HOXC11 – Homeobox protein Hox-C11, Homo sapiens [O43248]

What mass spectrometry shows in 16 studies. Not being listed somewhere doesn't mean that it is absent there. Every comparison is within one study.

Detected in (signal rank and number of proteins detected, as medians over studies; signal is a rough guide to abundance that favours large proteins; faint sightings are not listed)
- Flp-In T-REx 293 cells  rank 4100 of 8300 (1 study)
- HEK293 cells  rank 4600 of 8700 (1 study)
- Huh7 cells  rank 4000 of 6200 (1 study)
- HEK293T cells  rank 6200 of 9200 (2 studies, 5800 to 6500)
- T-REx-293 cells  rank 6200 of 8900 (1 study)

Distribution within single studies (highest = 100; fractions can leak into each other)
- HCC1954 cells 100, HCC1569 cells 93, LCC2 cells 58, HCC70 cells 50, down to HCC1187 cells 18
- SUM149PT cells 100, BT-20 cells 88, T47D cells 77, HCC38 cells 76, down to MCF7 cells 38
- MDA-MB-453 cells 100, HCC1599 cells 61, MDA-MB-468 cells 46, BT-549 cells 44, down to MDA-MB-231 cells 27

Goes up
- human MCF7 breast cancer cells | tamoxifen-resistant (TAMR) cells with 4-hydroxytamoxifen vs parental cells in normal medium | quantified only in TAMR (n=3)

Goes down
- human CHLA-25 Ewing sarcoma cells with doxycycline-inducible EWSR1-ERG shRNA | doxycycline-induced EWSR1-ERG knockdown vs untreated | 2.7x (n=3)
- human fibroblast cells | Sendai virus (8 h) vs uninfected | 1.4x (n=2)
- human SW1222 colorectal cancer cells | hypoxia vs normoxia, both at pH 7.4 | 2.2x (n=3)

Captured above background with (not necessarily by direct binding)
- anti-Strep pull-downs from human HEK293 Flp-In T-REx cells inducibly expressing SH-tagged bait | SH-SZT2 pull-down (starved) vs SH-GFP pull-down | quantified only in SZT2 starved (n=6)
- anti-GFP pull-downs from human HEK293 cells | GFP-NRBP1 pull-down vs wild-type cells (no GFP), untreated | quantified only in GFP-NRBP1 untreated (n=5, technical repeats)
- anti-GFP pull-downs from human HEK293 cells | GFP-NRBP1 pull-down vs wild-type cells (no GFP), both treated with 0.5 M sorbitol for 30 min | quantified only in GFP-NRBP1 sorbitol (n=5, technical repeats)
- GFP-Trap pull-downs from nuclear-enriched extracts of human HEK293 Flp-In T-REx cells | eGFP-FAN1 pull-down vs parental cells without GFP-FAN1 | quantified only in eGFP-FAN1 bait (n=4)
- streptavidin pull-downs of biotinylated proteins from human HEK293T cells | N-terminal BirA-PAX3-FOXO1 proximity labelling vs BirA alone | quantified only in N-BirA PAX3-FOXO1 (n=4)
- streptavidin pull-downs of biotinylated proteins from human HEK293T cells | C-terminal BirA-PAX3-FOXO1 proximity labelling vs BirA alone | quantified only in C-BirA PAX3-FOXO1 (n=4)